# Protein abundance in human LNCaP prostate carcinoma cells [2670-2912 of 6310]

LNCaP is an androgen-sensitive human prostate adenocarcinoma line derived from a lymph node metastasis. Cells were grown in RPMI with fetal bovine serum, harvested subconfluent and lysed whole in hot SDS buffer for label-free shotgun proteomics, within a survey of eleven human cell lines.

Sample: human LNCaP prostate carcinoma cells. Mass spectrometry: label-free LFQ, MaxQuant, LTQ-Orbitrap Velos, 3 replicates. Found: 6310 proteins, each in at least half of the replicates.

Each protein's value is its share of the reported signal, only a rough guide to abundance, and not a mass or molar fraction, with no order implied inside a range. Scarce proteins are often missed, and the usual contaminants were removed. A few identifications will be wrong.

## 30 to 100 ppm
  AAAS Aladin [Q9NRG9]
  ABCF3 ATP-binding cassette sub-family F member 3 [Q9NUQ8]
  ABR Active breakpoint cluster region-related protein [Q12979]
  AGPAT3 1-acyl-sn-glycerol-3-phosphate acyltransferase gamma [Q9NRZ7]
  AKAP8 A-kinase anchor protein 8 [O43823]
  ALG1 Chitobiosyldiphosphodolichol beta-mannosyltransferase [Q9BT22]
  ALG11 GDP-Man:Man(3)GlcNAc(2)-PP-Dol alpha-1,2-mannosyltransferase [Q2TAA5]
  ALG6 Dolichyl pyrophosphate Man9GlcNAc2 alpha-1,3-glucosyltransferase [Q9Y672]
  ALG9 Alpha-1,2-mannosyltransferase ALG9 [Q9H6U8]
  ANAPC7 Anaphase-promoting complex subunit 7 [Q9UJX3]
  ANKHD1 Ankyrin repeat and KH domain-containing protein 1 [Q8IWZ3]
  ANKRD11 Ankyrin repeat domain-containing protein 11 [Q6UB99]
  ARB2A Cotranscriptional regulator ARB2A [Q8WUF8]
  ARFIP1 Arfaptin-1 [P53367]
  ARHGEF7 Rho guanine nucleotide exchange factor 7 [Q14155]
  ARPC5L Actin-related protein 2/3 complex subunit 5-like protein [Q9BPX5]
  ARSA Arylsulfatase A [P15289]
  ATAD1 Outer mitochondrial transmembrane helix translocase [Q8NBU5]
  ATG4B Cysteine protease ATG4B [Q9Y4P1]
  ATP6V1G1 V-type proton ATPase subunit G 1 [O75348]
  AVL9 Late secretory pathway protein AVL9 homolog [Q8NBF6]
  BAZ1A Bromodomain adjacent to zinc finger domain protein 1A [Q9NRL2]
  BCAP29 B-cell receptor-associated protein 29 [Q9UHQ4]
  BIRC6 Dual E2 ubiquitin-conjugating enzyme/E3 ubiquitin-protein ligase BIRC6 [Q9NR09]
  BLOC1S1 Biogenesis of lysosome-related organelles complex 1 subunit 1 [P78537]
  BNIP1 Vesicle transport protein SEC20 [Q12981]
  BORCS5 BLOC-1-related complex subunit 5 [Q969J3]
  BRAT1 Integrator complex assembly factor BRAT1 [Q6PJG6]
  BUD23 18S rRNA (guanine-N(7))-methyltransferase [O43709]
  C3orf33 Protein C3orf33 [Q6P1S2]
  C5orf22 UPF0489 protein C5orf22 [Q49AR2]
  CAMK2G Calcium/calmodulin-dependent protein kinase type II subunit gamma [Q13555]
  CAMSAP3 Calmodulin-regulated spectrin-associated protein 3 [Q9P1Y5]
  CAPN2 Calpain-2 catalytic subunit [P17655]
  CBFB Core-binding factor subunit beta [Q13951]
  CCDC90B Coiled-coil domain-containing protein 90B, mitochondrial [Q9GZT6]
  CD59 CD59 glycoprotein [P13987]
  CDC73 Parafibromin [Q6P1J9]
  CDK11B Cyclin-dependent kinase 11B [P21127]
  CEP44 Centrosomal protein of 44 kDa [Q9C0F1]
  CGGBP1 CGG triplet repeat-binding protein 1 [Q9UFW8]
  CHD1L Chromodomain-helicase-DNA-binding protein 1-like [Q86WJ1]
  CHDH Choline dehydrogenase, mitochondrial [Q8NE62]
  CHMP4B Charged multivesicular body protein 4b [Q9H444]
  CHMP5 Charged multivesicular body protein 5 [Q9NZZ3]
  CHTOP Chromatin target of PRMT1 protein [Q9Y3Y2]
  CIAPIN1 Anamorsin [Q6FI81]
  CLASP1 CLIP-associating protein 1 [Q7Z460]
  CLDN3 Claudin-3 [O15551]
  CNNM4 Metal transporter CNNM4 [Q6P4Q7]
  CNOT7 CCR4-NOT transcription complex subunit 7 [Q9UIV1]
  COA6 Cytochrome c oxidase assembly factor 6 homolog [Q5JTJ3]
  COG1 Conserved oligomeric Golgi complex subunit 1 [Q8WTW3]
  COG8 Conserved oligomeric Golgi complex subunit 8 [Q96MW5]
  COLGALT1 Procollagen galactosyltransferase 1 [Q8NBJ5]
  COMMD9 COMM domain-containing protein 9 [Q9P000]
  CSK Tyrosine-protein kinase CSK [P41240]
  CUX1 Homeobox protein cut-like 1 [P39880]
  CYB561 Transmembrane ascorbate-dependent reductase CYB561 [P49447]
  CYP51A1 Lanosterol 14-alpha demethylase [Q16850]
  DAXX Death domain-associated protein 6 [Q9UER7]
  DCAF8 DDB1- and CUL4-associated factor 8 [Q5TAQ9]
  DDX56 Probable ATP-dependent RNA helicase DDX56 [Q9NY93]
  DFFB DNA fragmentation factor subunit beta [O76075]
  DHTKD1 2-oxoadipate dehydrogenase complex component E1 [Q96HY7]
  DHX36 ATP-dependent DNA/RNA helicase DHX36 [Q9H2U1]
  DIAPH2 Protein diaphanous homolog 2 [O60879]
  DNAJC2 DnaJ homolog subfamily C member 2 [Q99543]
  DNAJC5 DnaJ homolog subfamily C member 5 [Q9H3Z4]
  DOLPP1 Dolichyldiphosphatase 1 [Q86YN1]
  DPH5 Diphthine methyl ester synthase [Q9H2P9]
  DPP9 Dipeptidyl peptidase 9 [Q86TI2]
  DYNC1LI1 Cytoplasmic dynein 1 light intermediate chain 1 [Q9Y6G9]
  DYNLL1 Dynein light chain 1, cytoplasmic [P63167]
  EFHD2 EF-hand domain-containing protein D2 [Q96C19]
  ELAC2 Zinc phosphodiesterase ELAC protein 2 [Q9BQ52]
  EML2 Echinoderm microtubule-associated protein-like 2 [O95834]
  ENTPD5 Nucleoside diphosphate phosphatase ENTPD5 [O75356]
  ERMP1 Endoplasmic reticulum metallopeptidase 1 [Q7Z2K6]
  FASTKD5 FAST kinase domain-containing protein 5, mitochondrial [Q7L8L6]
  FHOD1 FH1/FH2 domain-containing protein 1 [Q9Y613]
  FNBP4 Formin-binding protein 4 [Q8N3X1]
  FOXK1 Forkhead box protein K1 [P85037]
  GET4 Golgi to ER traffic protein 4 homolog [Q7L5D6]
  GIGYF2 GRB10-interacting GYF protein 2 [Q6Y7W6]
  GMFB Glia maturation factor beta [P60983]
  GOLIM4 Golgi integral membrane protein 4 [O00461]
  GOPC Golgi-associated PDZ and coiled-coil motif-containing protein [Q9HD26]
  GRWD1 Glutamate-rich WD repeat-containing protein 1 [Q9BQ67]
  GSK3B Glycogen synthase kinase-3 beta [P49841]
  HDGFL3 Hepatoma-derived growth factor-related protein 3 [Q9Y3E1]
  HELZ Probable helicase with zinc finger domain [P42694]
  HERC2 E3 ubiquitin-protein ligase HERC2 [O95714]
  HEXIM1 Protein HEXIM1 [O94992]
  HOOK2 Protein Hook homolog 2 [Q96ED9]
  HSD17B7 3-keto-steroid reductase/17-beta-hydroxysteroid dehydrogenase 7 [P56937]
  IER3IP1 Immediate early response 3-interacting protein 1 [Q9Y5U9]
  IFT56 Intraflagellar transport protein 56 [A0AVF1]
  INPP4B Inositol polyphosphate 4-phosphatase type II [O15327]
  INPP5A Inositol polyphosphate-5-phosphatase A [Q14642]
  INTS13 Integrator complex subunit 13 [Q9NVM9]
  INTS5 Integrator complex subunit 5 [Q6P9B9]
  INTS6 Integrator complex subunit 6 [Q9UL03]
  IPO11 Importin-11 [Q9UI26]
  IRF2BP1 Interferon regulatory factor 2-binding protein 1 [Q8IU81]
  ISCA2 Iron-sulfur cluster assembly 2 homolog, mitochondrial [Q86U28]
  ISG15 Ubiquitin-like protein ISG15 [P05161]
  ISG20L2 Interferon-stimulated 20 kDa exonuclease-like 2 [Q9H9L3]
  ITPK1 Inositol-tetrakisphosphate 1-kinase [Q13572]
  ITPR1 Inositol 1,4,5-trisphosphate-gated calcium channel ITPR1 [Q14643]
  JPT2 Jupiter microtubule associated homolog 2 [Q9H910]
  KAT7 Histone acetyltransferase KAT7 [O95251]
  KIF1B Kinesin-like protein KIF1B [O60333]
  KIF2A Kinesin-like protein KIF2A [O00139]
  KYAT3 Kynurenine--oxoglutarate transaminase 3 [Q6YP21]
  LAMTOR2 Ragulator complex protein LAMTOR2 [Q9Y2Q5]
  LCMT1 Leucine carboxyl methyltransferase 1 [Q9UIC8]
  LGALS8 Galectin-8 [O00214]
  LIN7C Protein lin-7 homolog C [Q9NUP9]
  LMF2 Lipase maturation factor 2 [Q9BU23]
  LRATD2 Protein LRATD2 [Q96KN1]
  LRRC1 Leucine-rich repeat-containing protein 1 [Q9BTT6]
  LSM14A Protein LSM14 homolog A [Q8ND56]
  LSM14B Protein LSM14 homolog B [Q9BX40]
  LSM8 U6 snRNA-associated Sm-like protein LSm8 [O95777]
  MAEA E3 ubiquitin-protein transferase MAEA [Q7L5Y9]
  MAK16 Protein MAK16 homolog [Q9BXY0]
  MANEA Glycoprotein endo-alpha-1,2-mannosidase [Q5SRI9]
  MAP2K4 Dual specificity mitogen-activated protein kinase kinase 4 [P45985]
  MAPK8 Mitogen-activated protein kinase 8 [P45983]
  MBD3 Methyl-CpG-binding domain protein 3 [O95983]
  MBNL1 Muscleblind-like protein 1 [Q9NR56]
  MDC1 Mediator of DNA damage checkpoint protein 1 [Q14676]
  MFAP1 Microfibrillar-associated protein 1 [P55081]
  MFN1 Mitofusin-1 [Q8IWA4]
  MGME1 Mitochondrial genome maintenance exonuclease 1 [Q9BQP7]
  MINDY3 Ubiquitin carboxyl-terminal hydrolase MINDY-3 [Q9H8M7]
  MMS19 MMS19 nucleotide excision repair protein homolog [Q96T76]
  MRPL23 Large ribosomal subunit protein uL23m [Q16540]
  MRPL30 Large ribosomal subunit protein uL30m [Q8TCC3]
  MRPL46 Large ribosomal subunit protein mL46 [Q9H2W6]
  MRPS21 Small ribosomal subunit protein bS21m [P82921]
  MSI1 RNA-binding protein Musashi homolog 1 [O43347]
  MSRA Mitochondrial peptide methionine sulfoxide reductase [Q9UJ68]
  MTFMT Methionyl-tRNA formyltransferase, mitochondrial [Q96DP5]
  MTMR12 Myotubularin-related protein 12 [Q9C0I1]
  MTMR6 Phosphatidylinositol-3,5-bisphosphate 3-phosphatase MTMR6 [Q9Y217]
  MYADM Myeloid-associated differentiation marker [Q96S97]
  MYO18A Unconventional myosin-XVIIIa [Q92614]
  MYO5A Unconventional myosin-Va [Q9Y4I1]
  NAT1 Arylamine N-acetyltransferase 1 [P18440]
  NCBP3 Nuclear cap-binding protein subunit 3 [Q53F19]
  NCK1 SH2/SH3 adapter protein NCK1 [P16333]
  NDUFAF6 NADH dehydrogenase (ubiquinone) complex I, assembly factor 6 [Q330K2]
  NECAP1 Adaptin ear-binding coat-associated protein 1 [Q8NC96]
  NEK7 Serine/threonine-protein kinase Nek7 [Q8TDX7]
  NFYA Nuclear transcription factor Y subunit alpha [P23511]
  NHP2 H/ACA ribonucleoprotein complex subunit 2 [Q9NX24]
  NOL7 U3 small nucleolar RNA-associated protein NOL7 [Q9UMY1]
  NOLC1 Nucleolar and coiled-body phosphoprotein 1 [Q14978]
  NOP53 Ribosome biogenesis protein NOP53 [Q9NZM5]
  NPC2 NPC intracellular cholesterol transporter 2 [P61916]
  NPEPL1 Probable aminopeptidase NPEPL1 [Q8NDH3]
  NT5DC3 5'-nucleotidase domain-containing protein 3 [Q86UY8]
  NUDT15 Nucleotide triphosphate diphosphatase NUDT15 [Q9NV35]
  NUDT16 U8 snoRNA-decapping enzyme [Q96DE0]
  NUDT16L1 Tudor-interacting repair regulator protein [Q9BRJ7]
  OCLN Occludin [Q16625]
  OSBPL5 Oxysterol-binding protein-related protein 5 [Q9H0X9]
  PAK1IP1 p21-activated protein kinase-interacting protein 1 [Q9NWT1]
  PARP9 Protein mono-ADP-ribosyltransferase PARP9 [Q8IXQ6]
  PATJ InaD-like protein [Q8NI35]
  PCM1 Pericentriolar material 1 protein [Q15154]
  PDIA2 Protein disulfide-isomerase A2 [Q13087]
  PDLIM5 PDZ and LIM domain protein 5 [Q96HC4]
  PDPR Pyruvate dehydrogenase phosphatase regulatory subunit, mitochondrial [Q8NCN5]
  PEPD Xaa-Pro dipeptidase [P12955]
  PFDN5 Prefoldin subunit 5 [Q99471]
  PFKFB2 6-phosphofructo-2-kinase/fructose-2,6-bisphosphatase 2 [O60825]
  PIGT GPI-anchor transamidase component PIGT [Q969N2]
  PLPP1 Phospholipid phosphatase 1 [O14494]
  POLDIP3 Polymerase delta-interacting protein 3 [Q9BY77]
  PPP1R10 Serine/threonine-protein phosphatase 1 regulatory subunit 10 [Q96QC0]
  PPP1R8 Nuclear inhibitor of protein phosphatase 1 [Q12972]
  PPWD1 Peptidylprolyl isomerase domain and WD repeat-containing protein 1 [Q96BP3]
  PRKAG1 5'-AMP-activated protein kinase subunit gamma-1 [P54619]
  PRKAR2B cAMP-dependent protein kinase type II-beta regulatory subunit [P31323]
  PRPF38B Pre-mRNA-splicing factor 38B [Q5VTL8]
  PSMG2 Proteasome assembly chaperone 2 [Q969U7]
  PTPN2 Tyrosine-protein phosphatase non-receptor type 2 [P17706]
  PUS7 Pseudouridylate synthase 7 homolog [Q96PZ0]
  QRSL1 Glutamyl-tRNA(Gln) amidotransferase subunit A, mitochondrial [Q9H0R6]
  RAB29 Ras-related protein Rab-7L1 [O14966]
  RALGAPB Ral GTPase-activating protein subunit beta [Q86X10]
  RAP1GDS1 Rap1 GTPase-GDP dissociation stimulator 1 [P52306]
  RBBP6 E3 ubiquitin-protein ligase RBBP6 [Q7Z6E9]
  RBM15 RNA-binding protein 15 [Q96T37]
  RBM15B Putative RNA-binding protein 15B [Q8NDT2]
  RBM3 RNA-binding protein 3 [P98179]
  REEP4 Receptor expression-enhancing protein 4 [Q9H6H4]
  REEP5 Receptor expression-enhancing protein 5 [Q00765]
  RHBDD2 Rhomboid domain-containing protein 2 [Q6NTF9]
  RNASEH2B Ribonuclease H2 subunit B [Q5TBB1]
  RPF1 Ribosome production factor 1 [Q9H9Y2]
  RPL26L1 Ribosomal protein uL24-like [Q9UNX3]
  RPS21 Small ribosomal subunit protein eS21 [P63220]
  RUFY1 RUN and FYVE domain-containing protein 1 [Q96T51]
  SACS Sacsin [Q9NZJ4]
  SEC11A Signal peptidase complex catalytic subunit SEC11A [P67812]
  SHOC2 Leucine-rich repeat protein SHOC-2 [Q9UQ13]
  SIRT2 NAD-dependent protein deacetylase sirtuin-2 [Q8IXJ6]
  SLC25A25 Mitochondrial adenyl nucleotide antiporter SLC25A25 [Q6KCM7]
  SLC39A14 Metal cation symporter ZIP14 [Q15043]
  SLC9A1 Sodium/hydrogen exchanger 1 [P19634]
  SMARCA2 SWI/SNF-related matrix-associated actin-dependent regulator of chromatin subfamily A member 2 [P51531]
  SOAT1 Sterol O-acyltransferase 1 [P35610]
  SPOUT1 28S rRNA (uridine-N(3))-methyltransferase [Q5T280]
  STXBP2 Syntaxin-binding protein 2 [Q15833]
  SWAP70 Switch-associated protein 70 [Q9UH65]
  SYPL1 Synaptophysin-like protein 1 [Q16563]
  TACO1 Translational activator of cytochrome c oxidase 1 [Q9BSH4]
  TASOR2 Protein TASOR 2 [Q5VWN6]
  TIA1 Cytotoxic granule associated RNA binding protein TIA1 [P31483]
  TJP2 Tight junction protein 2 [Q9UDY2]
  TMC4 Voltage-gated chloride channel TMC4 [Q7Z404]
  TMED8 Protein TMED8 [Q6PL24]
  TMEM9 Proton-transporting V-type ATPase complex assembly regulator TMEM9 [Q9P0T7]
  TMF1 TATA element modulatory factor [P82094]
  TOM1 Target of Myb1 membrane trafficking protein [O60784]
  TPM4 Tropomyosin alpha-4 chain [P67936]
  TRAPPC3 Trafficking protein particle complex subunit 3 [O43617]
  TRMT6 tRNA (adenine(58)-N(1))-methyltransferase non-catalytic subunit TRM6 [Q9UJA5]
  TUT7 Terminal uridylyltransferase 7 [Q5VYS8]
  TXNDC17 Thioredoxin domain-containing protein 17 [Q9BRA2]
  UBQLN2 Ubiquilin-2 [Q9UHD9]
  UCK2 Uridine-cytidine kinase 2 [Q9BZX2]
  UHRF2 E3 ubiquitin-protein ligase UHRF2 [Q96PU4]
  UNK RING finger protein unkempt homolog [Q9C0B0]
  USP34 Ubiquitin carboxyl-terminal hydrolase 34 [Q70CQ2]
  VARS2 Valine--tRNA ligase, mitochondrial [Q5ST30]
  WDR74 WD repeat-containing protein 74 [Q6RFH5]
  WTAP Pre-mRNA-splicing regulator WTAP [Q15007]
  XIAP E3 ubiquitin-protein ligase XIAP [P98170]